== glycerol kinase (OsJ_16410), Oryza sativa [A0A8J8YSM3] ==

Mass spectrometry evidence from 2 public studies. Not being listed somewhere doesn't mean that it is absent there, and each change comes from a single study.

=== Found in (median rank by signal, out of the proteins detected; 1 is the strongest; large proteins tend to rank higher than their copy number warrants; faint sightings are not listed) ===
- leaf | no. 1100 of 7700 (2 studies, 300 to 2000)
- seed | no. 1300 of 6000 (1 study)

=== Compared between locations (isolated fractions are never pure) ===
- seed vs leaf [Oryza sativa]: 4.1x lower (n=3)